Tastin (Troap) in Mus musculus

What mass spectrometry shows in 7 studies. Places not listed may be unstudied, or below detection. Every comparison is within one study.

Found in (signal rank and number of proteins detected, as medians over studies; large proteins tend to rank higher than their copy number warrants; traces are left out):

  T cells — rank 1100 of 7400 (1 study)
  embryonic fibroblasts — rank 4800 of 7700 (1 study)

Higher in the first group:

  osmotic stress (sucrose 450 mosm/L, 24 h) vs control medium, both mock transfected — mouse embryonic fibroblast (MEF) cells — 2.8× (n=5)

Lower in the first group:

  round spermatids vs late diplotene spermatocytes — sorted male germ cells from mouse testis — 5.8× (n=3)

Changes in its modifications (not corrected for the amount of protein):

  S16 phosphorylation (B7ZNG4): etoposide (0.5 µM, 4 h) vs untreated — mouse embryonic stem cells grown in SILAC medium — 1.6× lower (n=2)
  S666 phosphorylation (B7ZNG4): 4OHT induction of cRAF-ErT2 (2 h) vs non-induced, both with DMSO — Erk1-knockout, Erk2-null mouse embryonic stem cells expressing analogue-sensitive Erk2 Q103A and inducible cRAF-ErT2 — 1.4× higher (n=3)
  Y171 phosphotyrosine (B7ZNG4): Fgfr2 lacking exon 18 vs full-length Fgfr2 — mouse NMuMG mammary epithelial cells stably expressing the indicated construct — 2.9× lower (n=3)